Staphylococcus aureus D-aminoacyl-tRNA deacylase (dtd)

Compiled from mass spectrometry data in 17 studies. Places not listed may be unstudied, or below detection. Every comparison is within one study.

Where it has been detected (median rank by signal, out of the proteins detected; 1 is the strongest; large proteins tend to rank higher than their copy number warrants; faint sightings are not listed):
cultured cells | rank 700 of 1500 (15 studies, middle half 610 to 780)

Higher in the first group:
S. aureus Newman cultured in TSB; crizotinib (0.5x MIC, 1 h) vs untreated: 1.8-fold (n=3)
Staphylococcus aureus USA300 Lac (JE2) cells; 6 µM L15 (5 h) vs DMSO: 1.8-fold (n=4)

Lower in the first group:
ciprofloxacin-resistant Staphylococcus aureus (strain NCTC 8325 background); A549 cell infection environment vs TSB medium: 1.8-fold (n=3)
Staphylococcus aureus USA300 JE2 strains grown in Mueller-Hinton broth; monensin-resistant mutant 3 vs susceptible parent strain: 1.5-fold (n=2)
Staphylococcus aureus USA300 JE2 strains grown in Mueller-Hinton broth; monensin-resistant mutant 4 vs susceptible parent strain: 1.6-fold (n=2)